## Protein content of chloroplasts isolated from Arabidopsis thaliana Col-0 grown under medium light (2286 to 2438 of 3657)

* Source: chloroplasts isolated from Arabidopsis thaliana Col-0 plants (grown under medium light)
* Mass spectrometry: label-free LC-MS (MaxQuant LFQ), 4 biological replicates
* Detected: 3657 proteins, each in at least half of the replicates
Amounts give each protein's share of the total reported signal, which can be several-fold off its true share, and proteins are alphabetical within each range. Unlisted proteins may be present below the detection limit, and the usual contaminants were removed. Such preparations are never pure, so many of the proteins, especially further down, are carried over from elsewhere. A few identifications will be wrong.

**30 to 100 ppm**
{"Gene or accession": "ACT4/ACT12", "Description": "Actin-4", "Known location": "cytoplasm and cytoskeleton"}
{"Gene or accession": "AP2M", "Description": "AP-2 complex subunit mu", "Known location": "cell membrane and membrane"}
{"Gene or accession": "At1g05350", "Description": "Ubiquitin-like modifier-activating enzyme 5", "Known location": ""}
{"Gene or accession": "At1g33680", "Description": "KH domain-containing protein", "Known location": ""}
{"Gene or accession": "At1g43690", "Description": "ubiquitin interaction motif-containing protein", "Known location": ""}
{"Gene or accession": "At1g50920", "Description": "Nucleolar GTP-binding protein 1", "Known location": "nucleus and nucleolus"}
{"Gene or accession": "AT1G52780", "Description": "PII%2C uridylyltransferase (DUF2921)", "Known location": ""}
{"Gene or accession": "AT2G21620", "Description": "RESPONSIVE TO DESICCATION 2", "Known location": ""}
{"Gene or accession": "AT2G25670", "Description": "(thale cress) hypothetical protein", "Known location": ""}
{"Gene or accession": "AT2G38780", "Description": "cytochrome C oxidase subunit", "Known location": ""}
{"Gene or accession": "At2g39420", "Description": "Putative phospholipase", "Known location": ""}
{"Gene or accession": "At2g45640", "Description": "Histone deacetylase complex subunit SAP18", "Known location": ""}
{"Gene or accession": "AT3G07090", "Description": "PPPDE putative thiol peptidase family protein", "Known location": ""}
{"Gene or accession": "At3g15590", "Description": "Pentatricopeptide repeat-containing protein At3g15590, mitochondrial", "Known location": "mitochondrion"}
{"Gene or accession": "AT3G20680", "Description": "plant/protein (DUF1995)", "Known location": ""}
{"Gene or accession": "At3g21540", "Description": "transducin family protein / WD-40 repeat family protein", "Known location": ""}
{"Gene or accession": "AT3G23530", "Description": "Cyclopropane-fatty-acyl-phospholipid synthase", "Known location": ""}
{"Gene or accession": "At3g28540", "Description": "AAA-ATPase At3g28540", "Known location": "membrane"}
{"Gene or accession": "At3g51250", "Description": "Senescence/dehydration-associated protein At3g51250", "Known location": ""}
{"Gene or accession": "At3g53970", "Description": "Probable proteasome inhibitor", "Known location": ""}
{"Gene or accession": "AT3G59980", "Description": "Nucleic acid-binding%2C OB-fold-like protein", "Known location": ""}
{"Gene or accession": "At4g12310", "Description": "cytochrome P450, family 706, subfamily A, polypeptide 5", "Known location": ""}
{"Gene or accession": "At4g15545", "Description": "Uncharacterized protein At4g15545", "Known location": ""}
{"Gene or accession": "AT4G15640", "Description": "adenylyl cyclase", "Known location": ""}
{"Gene or accession": "At4g27740", "Description": "Protein yippee-like At4g27740", "Known location": ""}
{"Gene or accession": "AT4G38810.2", "Description": "Calcium-binding EF-hand family protein", "Known location": ""}
{"Gene or accession": "AT5G15910", "Description": "NAD(P)-binding Rossmann-fold superfamily protein", "Known location": ""}
{"Gene or accession": "At5g38640", "Description": "NagB/RpiA/CoA transferase-like superfamily protein", "Known location": ""}
{"Gene or accession": "AT5G41770", "Description": "crooked neck protein%2C putative / cell cycle protein", "Known location": ""}
{"Gene or accession": "AT5G52410", "Description": "oxidoreductase/transition metal ion-binding protein", "Known location": ""}
{"Gene or accession": "At5g53070", "Description": "Ribosomal protein L9/RNase H1", "Known location": ""}
{"Gene or accession": "AT5G53860", "Description": "embryo defective 2737,EMBRYO DEFECTIVE 64", "Known location": ""}
{"Gene or accession": "AT5G54750", "Description": "Transport protein particle (TRAPP) component", "Known location": ""}
{"Gene or accession": "At5g55050", "Description": "GDSL esterase/lipase At5g55050", "Known location": "secreted"}
{"Gene or accession": "ATI1", "Description": "ATG8-interacting protein 1", "Known location": "endoplasmic reticulum and membrane"}
{"Gene or accession": "BETAA-AD", "Description": "Beta-adaptin-like protein A", "Known location": "Golgi and cytoplasmic vesicle"}
{"Gene or accession": "BIP3", "Description": "Heat shock 70 kDa protein BIP3", "Known location": "endoplasmic reticulum and nucleus"}
{"Gene or accession": "CBL2/CBL3", "Description": "Calcineurin B-like protein 2", "Known location": "vacuole"}
{"Gene or accession": "CESA6/CESA2", "Description": "Cellulose synthase A catalytic subunit 6 [UDP-forming]", "Known location": "cell membrane"}
{"Gene or accession": "CML27", "Description": "Probable calcium-binding protein CML27", "Known location": ""}
{"Gene or accession": "COX11", "Description": "Cytochrome c oxidase assembly protein COX11, mitochondrial", "Known location": "mitochondrion"}
{"Gene or accession": "CSLC4", "Description": "Xyloglucan glycosyltransferase 4", "Known location": "Golgi"}
{"Gene or accession": "CUL1", "Description": "Cullin-1", "Known location": "nucleus and cytoplasm"}
{"Gene or accession": "DEGP2", "Description": "Protease Do-like 2, chloroplastic", "Known location": "plastid and chloroplast"}
{"Gene or accession": "EIF(ISO)4G2", "Description": "Eukaryotic translation initiation factor isoform 4G-2", "Known location": ""}
{"Gene or accession": "EMB2761", "Description": "Threonine--tRNA ligase, chloroplastic/mitochondrial 2", "Known location": "plastid and chloroplast"}
{"Gene or accession": "ERD6", "Description": "Sugar transporter ERD6", "Known location": "membrane"}
{"Gene or accession": "FPGS2", "Description": "Folylpolyglutamate synthase", "Known location": "mitochondrion"}
{"Gene or accession": "G6PD2/G6PD3", "Description": "Glucose-6-phosphate 1-dehydrogenase 2, chloroplastic", "Known location": "plastid and chloroplast"}
{"Gene or accession": "GAUT7", "Description": "Probable galacturonosyltransferase 7", "Known location": "Golgi"}
{"Gene or accession": "GC6", "Description": "Golgin candidate 6", "Known location": "Golgi"}
{"Gene or accession": "GEP", "Description": "Probable glutamyl endopeptidase, chloroplastic", "Known location": "plastid and chloroplast"}
{"Gene or accession": "GET3D", "Description": "ATPase GET3D, chloroplastic", "Known location": "plastid and chloroplast"}
{"Gene or accession": "GRP23", "Description": "Pentatricopeptide repeat-containing protein At1g10270", "Known location": "nucleus"}
{"Gene or accession": "KIN13B", "Description": "Kinesin-like protein KIN-13B", "Known location": ""}
{"Gene or accession": "LOG8", "Description": "Cytokinin riboside 5'-monophosphate phosphoribohydrolase LOG8", "Known location": "cytoplasm and nucleus"}
{"Gene or accession": "MCU2", "Description": "Calcium uniporter protein 2, mitochondrial", "Known location": "mitochondrion"}
{"Gene or accession": "MKK1", "Description": "Mitogen-activated protein kinase kinase 1", "Known location": ""}
{"Gene or accession": "MNS2", "Description": "Mannosyl-oligosaccharide 1,2-alpha-mannosidase MNS2", "Known location": "Golgi"}
{"Gene or accession": "NUP62", "Description": "Nuclear pore complex protein NUP62", "Known location": "nucleus and nuclear pore complex"}
{"Gene or accession": "PAS2", "Description": "Very-long-chain (3R)-3-hydroxyacyl-CoA dehydratase PASTICCINO 2", "Known location": "endoplasmic reticulum and cytoplasm"}
{"Gene or accession": "PATROL1", "Description": "Protein unc-13 homolog", "Known location": "cytoplasm and cell membrane"}
{"Gene or accession": "PCR1", "Description": "Protein PLANT CADMIUM RESISTANCE 1", "Known location": "cell membrane"}
{"Gene or accession": "PNC1", "Description": "Peroxisomal adenine nucleotide carrier 1", "Known location": "peroxisome"}
{"Gene or accession": "PRFB1", "Description": "Peptide chain release factor PrfB1, chloroplastic", "Known location": "plastid and chloroplast"}
{"Gene or accession": "PRL1", "Description": "Protein pleiotropic regulatory locus 1", "Known location": "nucleus"}
{"Gene or accession": "PRT6", "Description": "E3 ubiquitin-protein ligase PRT6", "Known location": ""}
{"Gene or accession": "QSOX1/QSOX2", "Description": "Sulfhydryl oxidase 1", "Known location": "secreted and cell wall"}
{"Gene or accession": "RAE1", "Description": "Protein RAE1", "Known location": "nucleus and nuclear pore complex"}
{"Gene or accession": "RAF24", "Description": "RAF-like serine/threonine-protein kinase 24", "Known location": "cytoplasm"}
{"Gene or accession": "RCE1", "Description": "NEDD8-conjugating enzyme Ubc12", "Known location": ""}
{"Gene or accession": "RPE", "Description": "Ribulose-5-phosphate-3-epimerase, chloroplastic", "Known location": "plastid and chloroplast"}
{"Gene or accession": "RPT6A/RPT6B", "Description": "26S proteasome regulatory subunit 8 homolog A", "Known location": "cytoplasm and nucleus"}
{"Gene or accession": "SCAMP4", "Description": "Secretory carrier-associated membrane protein 4", "Known location": "cell membrane and cytoplasmic vesicle"}
{"Gene or accession": "SDR1", "Description": "(+)-neomenthol dehydrogenase", "Known location": "cytoplasm"}
{"Gene or accession": "SG1", "Description": "protein SLOW GREEN 1, chloroplastic", "Known location": "plastid and chloroplast"}
{"Gene or accession": "SPS3", "Description": "Solanesyl diphosphate synthase 3, chloroplastic/mitochondrial", "Known location": "plastid and chloroplast"}
{"Gene or accession": "STP1", "Description": "Sugar transport protein 1", "Known location": "cell membrane"}
{"Gene or accession": "SYP132", "Description": "Syntaxin-132", "Known location": "cell membrane"}
{"Gene or accession": "SYP52", "Description": "Syntaxin-52", "Known location": "Golgi and prevacuolar compartment membrane"}
{"Gene or accession": "THIC", "Description": "Phosphomethylpyrimidine synthase, chloroplastic", "Known location": "plastid and chloroplast"}
{"Gene or accession": "UBP14", "Description": "Ubiquitin carboxyl-terminal hydrolase 14", "Known location": ""}
{"Gene or accession": "VPS52", "Description": "Vacuolar protein sorting-associated protein 52 A", "Known location": "Golgi and endosome membrane"}
{"Gene or accession": "XI-2", "Description": "Myosin-6", "Known location": "cytoplasm"}

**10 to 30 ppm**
{"Gene or accession": "ABCE2", "Protein": "ABC transporter E family member 2", "Known location": "membrane"}
{"Gene or accession": "ABCG7", "Protein": "ABC transporter G family member 7", "Known location": "membrane"}
{"Gene or accession": "AHA3", "Protein": "ATPase 3, plasma membrane-type", "Known location": "cell membrane"}
{"Gene or accession": "AMPD", "Protein": "AMP deaminase", "Known location": "membrane and microsome membrane"}
{"Gene or accession": "ANN4", "Protein": "Annexin D4", "Known location": ""}
{"Gene or accession": "AT1G11930", "Protein": "Putative pyridoxal phosphate-dependent enzyme%2C YBL036C type", "Known location": ""}
{"Gene or accession": "AT1G12230", "Protein": "Aldolase superfamily protein", "Known location": ""}
{"Gene or accession": "At1g13690", "Protein": "(thale cress) hypothetical protein", "Known location": ""}
{"Gene or accession": "At1g28540", "Protein": "transmembrane protein", "Known location": ""}
{"Gene or accession": "AT1G33490", "Protein": "E3 ubiquitin-protein ligase", "Known location": ""}
{"Gene or accession": "At1g60770", "Protein": "Large ribosomal subunit protein mL101 (rPPR4)", "Known location": "mitochondrion"}
{"Gene or accession": "At2g18940", "Protein": "Pentatricopeptide repeat-containing protein At2g18940, chloroplastic", "Known location": "plastid and chloroplast"}
{"Gene or accession": "AT2G37400", "Protein": "Tetratricopeptide repeat (TPR)-like superfamily protein", "Known location": ""}
{"Gene or accession": "At2g37990", "Protein": "Ribosome biogenesis regulatory protein homolog", "Known location": "nucleus"}
{"Gene or accession": "AT3G16760", "Protein": "Tetratricopeptide repeat (TPR)-like superfamily protein", "Known location": ""}
{"Gene or accession": "At3g48380", "Protein": "Probable Ufm1-specific protease", "Known location": ""}
{"Gene or accession": "At3g51890", "Protein": "Clathrin light chain 3", "Known location": "cytoplasmic vesicle membrane and membrane"}
{"Gene or accession": "At3g58660", "Protein": "Ribosomal protein L1p/L10e family", "Known location": ""}
{"Gene or accession": "AT4G05400", "Protein": "copper ion binding protein", "Known location": ""}
{"Gene or accession": "At4g10320", "Protein": "Isoleucine--tRNA ligase, cytoplasmic", "Known location": "cytoplasm and cytosol"}
{"Gene or accession": "At4g16800", "Protein": "Probable enoyl-CoA hydratase 2, mitochondrial", "Known location": "mitochondrion"}
{"Gene or accession": "AT5G11840", "Protein": "YCF36%2C putative (DUF1230)", "Known location": ""}
{"Gene or accession": "AT5G14260", "Protein": "Rubisco methyltransferase family protein", "Known location": ""}
{"Gene or accession": "AT5G18230", "Protein": "transcription regulator NOT2/NOT3/NOT5 family protein", "Known location": ""}
{"Gene or accession": "AT5G18940", "Protein": "Mo25 family protein", "Known location": ""}
{"Gene or accession": "AT5G19540", "Protein": "thermosome subunit gamma", "Known location": ""}
{"Gene or accession": "At5g38830", "Protein": "Cysteine--tRNA ligase 2, cytoplasmic", "Known location": "cytoplasm and cytosol"}
{"Gene or accession": "At5g40670", "Protein": "Cystinosin homolog", "Known location": "lysosome"}
{"Gene or accession": "B''ALPHA", "Protein": "Serine/threonine protein phosphatase 2A regulatory subunit B''alpha", "Known location": ""}
{"Gene or accession": "B3GALT4", "Protein": "Probable beta-1,3-galactosyltransferase 4", "Known location": "Golgi"}
{"Gene or accession": "BXL1", "Protein": "Beta-D-xylosidase 1", "Known location": "secreted and extracellular space"}
{"Gene or accession": "CARB", "Protein": "Carbamoyl phosphate synthase arginine-specific large chain, chloroplastic", "Known location": "plastid and chloroplast"}
{"Gene or accession": "CBBY", "Protein": "CBBY-like protein", "Known location": "plastid and chloroplast"}
{"Gene or accession": "CBSDUFCH1/CBSDUFCH2", "Protein": "Putative DUF21 domain-containing protein At3g13070, chloroplastic", "Known location": "plastid and chloroplast"}
{"Gene or accession": "CDS1", "Protein": "Phosphatidate cytidylyltransferase 1", "Known location": "membrane"}
{"Gene or accession": "CPSF160", "Protein": "Cleavage and polyadenylation specificity factor subunit 1", "Known location": "nucleus"}
{"Gene or accession": "DHAR3", "Protein": "Glutathione S-transferase DHAR3, chloroplastic", "Known location": "plastid and chloroplast"}
{"Gene or accession": "GSA2", "Protein": "Glutamate-1-semialdehyde 2,1-aminomutase 2, chloroplastic", "Known location": "plastid and chloroplast"}
{"Gene or accession": "GSNAP", "Protein": "Gamma-soluble NSF attachment protein", "Known location": "membrane"}
{"Gene or accession": "HIR2", "Protein": "Hypersensitive-induced response protein 2", "Known location": "cell membrane"}
{"Gene or accession": "MAG5", "Protein": "Protein transport protein SEC16A homolog", "Known location": "Golgi and endoplasmic reticulum"}
{"Gene or accession": "MAP2B/MAP2A", "Protein": "Methionine aminopeptidase 2B", "Known location": "cytoplasm"}
{"Gene or accession": "MPK16", "Protein": "Mitogen-activated protein kinase 16", "Known location": ""}
{"Gene or accession": "MTHFR2", "Protein": "Methylenetetrahydrofolate reductase (NADH) 2", "Known location": ""}
{"Gene or accession": "neoAT3G51610.11", "Protein": "NO PRIMEXINE AND PLASMA MEMBRANE UNDULATION", "Known location": ""}
{"Gene or accession": "neoAT3G56630.11", "Protein": "cytochrome P450, family 94, subfamily D, polypeptide 2", "Known location": ""}
{"Gene or accession": "NIFS1", "Protein": "Cysteine desulfurase, mitochondrial", "Known location": "mitochondrion"}
{"Gene or accession": "ORRM6", "Protein": "Organelle RRM domain-containing protein 6, chloroplastic", "Known location": "plastid and chloroplast"}
{"Gene or accession": "OST3B", "Protein": "Probable dolichyl-diphosphooligosaccharide--protein glycosyltransferase subunit 3B", "Known location": "endoplasmic reticulum"}
{"Gene or accession": "OVA1", "Protein": "Methionine--tRNA ligase, chloroplastic/mitochondrial", "Known location": "plastid and chloroplast"}
{"Gene or accession": "PANK2", "Protein": "Pantothenate kinase 2", "Known location": ""}
{"Gene or accession": "PDC2", "Protein": "Pyruvate decarboxylase 2", "Known location": ""}
{"Gene or accession": "PGM2", "Protein": "Probable 2,3-bisphosphoglycerate-independent phosphoglycerate mutase 2", "Known location": "cytoplasm"}
{"Gene or accession": "PKP1", "Protein": "Plastidial pyruvate kinase 1, chloroplastic", "Known location": "plastid and chloroplast"}
{"Gene or accession": "POB1", "Protein": "BTB/POZ domain-containing protein POB1", "Known location": ""}
{"Gene or accession": "PPR4", "Protein": "Pentatricopeptide repeat-containing protein At5g04810, chloroplastic", "Known location": "plastid and chloroplast"}
{"Gene or accession": "PSL4", "Protein": "Glucosidase 2 subunit beta", "Known location": "endoplasmic reticulum"}
{"Gene or accession": "PYRD", "Protein": "Dihydroorotate dehydrogenase (quinone), mitochondrial", "Known location": "mitochondrion"}
{"Gene or accession": "RH22", "Protein": "DEAD-box ATP-dependent RNA helicase 22", "Known location": ""}
{"Gene or accession": "RS41/RS40", "Protein": "Serine/arginine-rich splicing factor RS41", "Known location": "nucleus"}
{"Gene or accession": "SLY1", "Protein": "SEC1 family transport protein SLY1", "Known location": ""}
{"Gene or accession": "SR34A", "Protein": "Serine/arginine-rich splicing factor SR34A", "Known location": "nucleus and nucleoplasm"}
{"Gene or accession": "STKL1", "Protein": "Transcription factor STKL1", "Known location": "nucleus"}
{"Gene or accession": "TPP2", "Protein": "Tripeptidyl-peptidase 2", "Known location": ""}
{"Gene or accession": "UMK2", "Protein": "Probable UMP-CMP kinase 2", "Known location": "cytoplasm and nucleus"}
{"Gene or accession": "VAMP713", "Protein": "Vesicle-associated membrane protein 713", "Known location": "vacuole and prevacuolar compartment membrane"}
{"Gene or accession": "VPS20.2", "Protein": "Vacuolar protein sorting-associated protein 20 homolog 2", "Known location": "endosome membrane"}
{"Gene or accession": "VPS35A", "Protein": "Vacuolar protein sorting-associated protein 35A", "Known location": "cytoplasm and endosome membrane"}
{"Gene or accession": "WAKL9", "Protein": "Wall-associated receptor kinase-like 9", "Known location": "membrane"}